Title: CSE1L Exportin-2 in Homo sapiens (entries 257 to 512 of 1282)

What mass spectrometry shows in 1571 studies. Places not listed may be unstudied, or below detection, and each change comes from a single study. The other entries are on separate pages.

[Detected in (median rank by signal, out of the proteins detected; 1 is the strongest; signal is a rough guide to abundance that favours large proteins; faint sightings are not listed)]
• leukocytes [rank 83 of 880 (1 study)]
• A549 cells [rank 220 of 6200 (33 studies, middle half 170 to 360)]
• SH-SY5Y cells [rank 240 of 7100 (16 studies, middle half 170 to 360)]
• 92-1 cells [rank 150 of 2900 (1 study)]
• U937 cells [rank 210 of 5400 (6 studies, 94 to 1000)]
• SK-N-SH cells [rank 170 of 3300 (1 study)]
• SUM159PT cells [rank 220 of 5600 (6 studies, 120 to 930)]
• iPSC-derived cardiomyocyte differentiation culture [rank 190 of 4400 (1 study)]
• Huh7 cells (Homo sapiens with SARS coronavirus) [rank 230 of 6500 (1 study)]
• medulloblastoma [rank 260 of 7700 (2 studies, 9 to 500)]
• HEK293T cells [rank 200 of 4700 (48 studies, middle half 100 to 290)]
• SCC61 cells [rank 170 of 3300 (1 study)]
• SQ20B cells [rank 170 of 3200 (1 study)]
• monocyte-derived dendritic cells [rank 140 of 2100 (1 study)]
• JSQ-3 cells [rank 170 of 3300 (1 study)]
• T47D cells [rank 190 of 4300 (8 studies, middle half 140 to 260)]
• Flp-In 293 cells [rank 260 of 7700 (1 study)]
• HEK293 Flp-In cells [rank 270 of 8400 (1 study)]
• HaCaT cells (Homo sapiens with Human alphaherpesvirus 1) [rank 230 of 5800 (1 study)]
• MOLM-13 cells [rank 210 of 4800 (4 studies, 70 to 760)]
• LNCaP AI cells [rank 240 of 6700 (1 study)]
• EA.hy926 cells [rank 270 of 7900 (2 studies, 190 to 340)]
• DU145 cells [rank 240 of 6200 (2 studies, 220 to 250)]
• lentoid bodies [rank 280 of 8700 (1 study)]
• Kasumi-1 cells [rank 200 of 4500 (3 studies, 120 to 1500)]
• SW620 cells [rank 220 of 5000 (6 studies, 49 to 320)]
• A2780 cells [rank 240 of 6100 (4 studies, 180 to 550)]
• AC16 cells [rank 250 of 6500 (2 studies, 190 to 310)]
• SK-N-SH cells (Homo sapiens with West Nile virus) [rank 170 of 3200 (1 study)]
• meningioma [rank 140 of 2100 (1 study)]
• Jurkat cells [rank 230 of 5600 (19 studies, middle half 150 to 380)]
• HAP1 cells [rank 260 of 7000 (12 studies, middle half 160 to 330)]
• cortical neurons [rank 140 of 2200 (1 study)]
• mesangial cells [rank 260 of 6800 (1 study)]
• tumor pericytes [rank 230 of 5600 (1 study)]
• OKF6/TERT1 cells [rank 200 of 4100 (1 study)]
• colon organoids [rank 180 of 3300 (3 studies, 8 to 530)]
• trophectoderm stem cells [rank 170 of 3000 (1 study)]
• HFFF2 cells (Homo sapiens with Human betaherpesvirus 5) [rank 260 of 6800 (1 study)]
• WPMY-1 cells [rank 170 of 3100 (1 study)]
• glioblastoma stem cells [rank 170 of 2900 (2 studies, 150 to 190)]
• LUHMES cells [rank 220 of 4700 (2 studies, 140 to 290)]
• BT-20 cells [rank 250 of 6000 (2 studies, 190 to 300)]
• SK-N-BE(2) cells [rank 260 of 6600 (2 studies, 140 to 370)]
• OVSAHO cells [rank 220 of 5000 (1 study)]
• 143B cells [rank 210 of 4500 (1 study)]
• MDA-MB-436 cells [rank 130 of 1600 (1 study)]
• KURAMOCHI cells [rank 230 of 5100 (1 study)]
• 2102Ep cells [rank 180 of 3200 (1 study)]
• QBI-293 cells [rank 270 of 7000 (1 study)]
• HT-29 cells [rank 270 of 7100 (6 studies, 51 to 440)]
• A549-ACE2 cells (Homo sapiens with Severe acute respiratory syndrome coronavirus 2) [rank 240 of 5700 (3 studies, 59 to 280)]
• CD34+ hematopoietic stem/progenitor cells [rank 270 of 7000 (1 study)]
• A549-ACE2 cells [rank 240 of 5700 (3 studies, 54 to 280)]
• HT-1080 cells [rank 260 of 6600 (4 studies, 140 to 500)]
• HFFF-TERT fibroblasts (Homo sapiens with Vaccinia virus) [rank 270 of 6900 (2 studies, 160 to 380)]
• Huh7 cells [rank 270 of 6900 (13 studies, middle half 210 to 590)]
• H292 cells [rank 130 of 1700 (1 study)]
• A-498 cells [rank 240 of 5300 (2 studies)]
• Burkitt lymphoma tumor [rank 230 of 4900 (1 study)]
• endothelial cells [rank 170 of 2700 (2 studies, 150 to 190)]
• HFFF-TERT fibroblasts [rank 280 of 6900 (2 studies, 180 to 380)]
• ECRF24 cells [rank 190 of 3300 (1 study)]
• A549 cells (Homo sapiens with Severe acute respiratory syndrome coronavirus 2) [rank 220 of 4100 (4 studies, 59 to 890)]
• MCF7 cells [rank 220 of 4000 (37 studies, middle half 130 to 340)]
• urothelial cells [rank 300 of 7500 (1 study)]
• giant cell tumor of bone cells [rank 290 of 7000 (1 study)]
• gastric cancer cell lines [rank 300 of 7500 (1 study)]
• MKN45 cells [rank 170 of 2400 (1 study)]
• Huh7 cells (Homo sapiens with MERS coronavirus) [rank 280 of 6900 (1 study)]
• EBC-1 cells [rank 240 of 5000 (2 studies, 180 to 310)]
• urothelial cells (Homo sapiens with BK polyomavirus) [rank 300 of 7500 (1 study)]
• HEK293A cells [rank 230 of 4400 (1 study)]
• mammary epithelial and breast cancer cell lines [rank 230 of 4300 (1 study)]
• blood [rank 200 of 3400 (1 study)]
• iPSC-derived podocytes [rank 200 of 3400 (1 study)]
• K562 cells [rank 270 of 5900 (24 studies, middle half 200 to 400)]
• A431 cells [rank 280 of 6200 (4 studies, 88 to 390)]
• HFF-1 cells (Homo sapiens with Human betaherpesvirus 5) [rank 250 of 5100 (1 study)]
• ES-2 cells [rank 250 of 4800 (1 study)]
• WM239A cells [rank 300 of 7200 (1 study)]
• SW1463 cells [rank 330 of 8600 (1 study)]
• IGROV1 cells [rank 260 of 5200 (1 study)]
• SW480 and SW620 cells [rank 220 of 3700 (1 study)]
• head and neck squamous cell carcinoma tumor [rank 350 of 9200 (1 study)]
• fibroblasts (Homo sapiens with Murine respirovirus) [rank 310 of 7300 (1 study)]
• glioblastoma tumor [rank 210 of 3100 (1 study)]
• THP-1 cells (Homo sapiens with Semliki Forest virus) [rank 260 of 4900 (1 study)]
• Huh1 cells [rank 290 of 5900 (2 studies, 61 to 510)]
• Calu-3 cells [rank 320 of 7400 (2 studies)]
• EGI-1 cells [rank 290 of 5800 (1 study)]
• dermal lymphatic endothelial cells [rank 260 of 4600 (1 study)]
• iPSC-derived neurons [rank 310 of 6900 (5 studies, 120 to 630)]
• ACHN cells [rank 220 of 3400 (1 study)]
• MelJuSo cells [rank 310 of 6700 (1 study)]
• THP-1 macrophages (Homo sapiens with Vaccinia virus) [rank 320 of 7200 (1 study)]
• sputum [rank 180 of 2200 (2 studies, 130 to 220)]
• testis [rank 240 of 3900 (2 studies, 100 to 370)]
• A549-ACE2 cells (Homo sapiens with Severe acute respiratory syndrome-related coronavirus) [rank 290 of 5700 (1 study)]
• SaOS-2 cells [rank 280 of 5400 (2 studies, 180 to 380)]
• T2 cells [rank 260 of 4700 (1 study)]
• T-ALL cells [rank 260 of 4800 (2 studies, 260 to 270)]
• HPNE cells [rank 270 of 4900 (1 study)]
• trophectoderm-like cells [rank 360 of 8600 (1 study)]
• neural progenitor cells [rank 290 of 5700 (5 studies, 130 to 740)]
• high-grade glioma [rank 260 of 4600 (1 study)]
• hCMEC/D3 cells [rank 290 of 5500 (2 studies, 190 to 380)]
• 22Rv1 cells [rank 270 of 5100 (9 studies, middle half 230 to 370)]
• HaCaT cells [rank 190 of 2500 (9 studies, middle half 69 to 300)]
• pancreatic tumor stroma [rank 170 of 1900 (1 study)]
• glioma stem cells [rank 320 of 7000 (3 studies, 290 to 410)]
• cerebral organoids [rank 290 of 5400 (9 studies, middle half 210 to 590)]
• TIG-3 cells [rank 320 of 6700 (1 study)]
• H1299 cells [rank 340 of 7300 (3 studies, 270 to 350)]
• kidney tubular epithelial cells [rank 380 of 9200 (1 study)]
• LNCaP-abl cells [rank 170 of 1900 (1 study)]
• OVCAR-8 cells [rank 310 of 6000 (3 studies, 120 to 470)]
• fibroblasts (Homo sapiens with human cytomegalovirus) [rank 330 of 6600 (1 study)]
• LPS141 cells [rank 330 of 6600 (1 study)]
• placental villi (Homo sapiens with Zika virus) [rank 230 of 3200 (1 study)]
• SK-MEL-2 cells [rank 330 of 6600 (1 study)]
• GP2d cells [rank 320 of 6200 (1 study)]
• DKFZ-BT66 cells [rank 310 of 5700 (1 study)]
• SK-MEL-239 cells [rank 280 of 4700 (1 study)]
• JHOC-5 cells [rank 340 of 6900 (2 studies, 260 to 420)]
• KM12SM cells [rank 340 of 6700 (1 study)]
• brain endothelial cells [rank 380 of 8500 (1 study)]
• UPMM3 cells [rank 240 of 3200 (1 study)]
• trigeminal ganglion [rank 200 of 2300 (1 study)]
• glioblastoma [rank 240 of 3400 (8 studies, middle half 110 to 850)]
• neuroblastoma cells [rank 220 of 2700 (2 studies, 150 to 280)]
• OVCAR-3 cells [rank 360 of 7300 (3 studies, 140 to 470)]
• hepatocyte spheroids [rank 240 of 3200 (3 studies, 49 to 760)]
• renal proximal tubular epithelial cells (Homo sapiens with BK polyomavirus) [rank 370 of 7500 (1 study)]
• NUGC cells [rank 200 of 2200 (1 study)]
• KCNR cells [rank 400 of 8700 (1 study)]
• induced neurons [rank 330 of 5900 (5 studies, 260 to 530)]
• retinal pigment epithelium [rank 360 of 7100 (1 study)]
• BJ-5ta cells [rank 340 of 6400 (1 study)]
• HFFF-TERT fibroblasts (Homo sapiens with Human betaherpesvirus 5) [rank 360 of 7000 (2 studies, 270 to 450)]
• PSN1 cells [rank 410 of 8900 (1 study)]
• HSMM-C3 cells [rank 280 of 4100 (1 study)]
• prostate tumor xenograft [rank 170 of 1500 (1 study)]
• HepG2 cells [rank 340 of 6000 (20 studies, middle half 160 to 500)]
• hepatic stellate cells [rank 350 of 6400 (1 study)]
• BE(2)-C cells [rank 320 of 5400 (2 studies, 170 to 480)]
• Panc-1 cells [rank 330 of 5600 (8 studies, middle half 190 to 430)]
• iPSC-derived astrocytes (Homo sapiens with JC polyomavirus) [rank 380 of 7600 (1 study)]
• H441 cells [rank 380 of 7600 (3 studies, 220 to 1500)]
• Mast97 cells [rank 410 of 8700 (1 study)]
• MAST109 cells [rank 410 of 8700 (1 study)]
• hTERT RPE-1 cells [rank 380 of 7100 (3 studies, 210 to 440)]
• MCF10A cells [rank 260 of 3400 (11 studies, middle half 61 to 410)]
• MM.1S cells [rank 340 of 5600 (8 studies, middle half 140 to 510)]
• ventricular zone [rank 230 of 2600 (1 study)]
• pluripotent stem cell-derived neurons [rank 290 of 4100 (1 study)]
• kidney endothelial cells [rank 420 of 8500 (1 study)]
• MRC-5 cells [rank 310 of 4700 (2 studies, 240 to 380)]
• LX-2 cells [rank 390 of 7300 (2 studies, 310 to 480)]
• A549 cells (Homo sapiens with Influenza A virus) [rank 390 of 7100 (4 studies, 140 to 510)]
• SF188 cells [rank 240 of 2800 (1 study)]
• C-33 A cells [rank 170 of 1400 (1 study)]
• iPSC-derived dopaminergic neurons [rank 440 of 8800 (1 study)]
• Hs 578T cells [rank 350 of 5600 (2 studies, 320 to 380)]
• SCaBER cells [rank 340 of 5400 (1 study)]
• germinal vesicle oocytes [rank 360 of 6000 (1 study)]
• A375R cells [rank 350 of 5600 (1 study)]
• HFF-1 cells [rank 320 of 4700 (4 studies, 18 to 540)]
• colorectal cancer organoids [rank 320 of 4600 (4 studies, 160 to 490)]
• renal proximal tubular epithelial cells [rank 410 of 7500 (1 study)]
• LS174T cells [rank 320 of 4700 (2 studies, 160 to 490)]
• osteoblasts [rank 400 of 7100 (1 study)]
• spleen [rank 270 of 3200 (1 study)]
• prostate cancer cells [rank 320 of 4500 (4 studies, 51 to 590)]
• lung tumor [rank 330 of 4700 (5 studies, 71 to 1400)]
• cholangiocytes [rank 420 of 7500 (1 study)]
• iPSC-derived cardiomyocytes [rank 330 of 4600 (8 studies, middle half 210 to 550)]
• HLE-B3 cells [rank 330 of 4600 (1 study)]
• H226 cells [rank 280 of 3100 (1 study)]
• MRC-5 cells (Homo sapiens with Simian adenovirus Y25 with Severe acute respiratory syndrome coronavirus 2) [rank 380 of 5900 (1 study)]
• DAOY cells [rank 380 of 5900 (2 studies, 370 to 400)]
• midbrain organoids [rank 330 of 4400 (2 studies, 310 to 340)]
• vestibular schwannoma [rank 120 of 530 (1 study)]
• MSTO-211H spheroids [rank 95 of 360 (1 study)]
• stem cell-derived cardiomyocyte aggregates [rank 310 of 4000 (1 study)]
• iPSC-derived cardioids [rank 340 of 4600 (1 study)]
• cortical plate [rank 260 of 2600 (1 study)]
• lung endothelial cells [rank 470 of 8500 (1 study)]
• MV4-11 cells [rank 400 of 6300 (6 studies, 120 to 980)]
• NCI-H929 cells [rank 470 of 8500 (1 study)]
• LN-229 cells [rank 230 of 2000 (2 studies, 82 to 370)]
• DKFZ-BT40 cells [rank 380 of 5600 (1 study)]
• CD8+ T cells [rank 250 of 2400 (4 studies, 31 to 800)]
• mesenchymal stem cells [rank 410 of 6300 (3 studies, 140 to 410)]
• Tig120 fibroblasts [rank 300 of 3500 (1 study)]
• SiHa cells [rank 200 of 1400 (1 study)]
• RMG-1 cells [rank 260 of 2500 (1 study)]
• organotypic epidermis [rank 420 of 6700 (1 study)]
• NCI-H23 cells [rank 380 of 5400 (2 studies, 230 to 540)]
• 2-cell embryo [rank 410 of 6100 (1 study)]
• SK-N-BE(2)-C cells [rank 360 of 4700 (1 study)]
• JJN-3 cells [rank 490 of 8400 (1 study)]
• KM12C cells [rank 440 of 6800 (1 study)]
• OPM-2 cells [rank 480 of 8100 (1 study)]
• internal thoracic artery endothelial cells [rank 290 of 3000 (1 study)]
• aortic endothelial cells [rank 420 of 6100 (2 studies, 360 to 480)]
• placental villi [rank 300 of 3200 (1 study)]
• HUVEC [rank 420 of 6000 (7 studies, 100 to 730)]
• acute myeloid leukemia cells [rank 360 of 4300 (1 study)]
• ARPE-19 cells [rank 450 of 6600 (2 studies, 430 to 460)]
• NCI-H838 cells [rank 310 of 3100 (1 study)]
• KGN cells [rank 350 of 4100 (3 studies, 320 to 620)]
• iPSC-derived cortical neurons [rank 410 of 5500 (2 studies, 370 to 450)]
• SUP-T1 cells [rank 290 of 2700 (2 studies, 40 to 540)]
• Caki-2 cells [rank 260 of 2100 (2 studies, 180 to 330)]
• Flp-In T-REx 293 cells [rank 510 of 8300 (1 study)]
• UPMM2 cells [rank 310 of 3000 (1 study)]
• hepatic progenitor cells [rank 330 of 3400 (1 study)]
• RD cells (Homo sapiens with Enterovirus A71) [rank 290 of 2600 (1 study)]
• AGS cells [rank 410 of 5300 (3 studies, 260 to 450)]
• brain microvascular endothelial cells [rank 390 of 4900 (5 studies, 350 to 530)]
• Ramos cells [rank 380 of 4500 (5 studies, 49 to 550)]
• colon cancer cells [rank 440 of 6100 (1 study)]
• LP-1 cells [rank 510 of 8100 (1 study)]
• medulloblastoma tumor [rank 520 of 8300 (1 study)]
• HMy2.C1R cells [rank 500 of 7700 (1 study)]
• pleura [rank 430 of 5500 (1 study)]
• A431/CCKBR cells [rank 340 of 3500 (1 study)]
• Huh7 cells (Homo sapiens with Severe acute respiratory syndrome coronavirus 2) [rank 450 of 5900 (2 studies, 220 to 670)]
• U251 cells [rank 430 of 5400 (3 studies, 100 to 480)]
• HMC3 cells [rank 520 of 8100 (2 studies, 120 to 920)]
• liver endothelial cells [rank 540 of 8400 (1 study)]
• fibroblasts [rank 450 of 5700 (6 studies, 25 to 480)]
• Merkel cell carcinoma xenograft tumor (Homo sapiens with Mus musculus) [rank 610 of 11000 (1 study)]
• RPMI-8226 cells [rank 420 of 4900 (3 studies, 380 to 470)]
• NCM460 cells [rank 220 of 1300 (1 study)]
• CHLA-266 cells [rank 320 of 2700 (1 study)]
• cardiac endothelial cells [rank 550 of 8400 (1 study)]
• SeAx cells [rank 360 of 3500 (1 study)]
• lens [rank 180 of 880 (2 studies, 140 to 220)]
• pericytes [rank 490 of 6500 (1 study)]
• OE19 cells [rank 350 of 3200 (1 study)]
• pericytes (Homo sapiens with Human immunodeficiency virus 1 with Severe acute respiratory syndrome coronavirus 2) [rank 500 of 6500 (1 study)]
• colorectal tumor [rank 390 of 4000 (5 studies, 150 to 980)]
• SNU-475 cells [rank 200 of 1000 (1 study)]
• bone marrow mesenchymal progenitor cells [rank 360 of 3500 (1 study)]
• iPSC-derived microglia [rank 430 of 4800 (4 studies, 55 to 930)]
• HGEK-16 gingival keratinocytes (Homo sapiens with Aggregatibacter aphrophilus with Aggregatibacter actinomycetemcomitans) [rank 360 of 3300 (1 study)]
• low-density neutrophils [rank 360 of 3200 (1 study)]
• HD-MB03 cells [rank 410 of 4300 (2 studies, 390 to 430)]
• OCI-AML2 cells [rank 460 of 5200 (2 studies, 150 to 760)]
• HSC-6 cells [rank 360 of 3200 (1 study)]
• HFF-1 cells (Homo sapiens with Monkeypox virus) [rank 350 of 3000 (1 study)]
• NCH82 cells [rank 320 of 2600 (1 study)]
• ABC-1 cells [rank 370 of 3300 (1 study)]
• THP-1 macrophages [rank 400 of 4000 (10 studies, middle half 290 to 570)]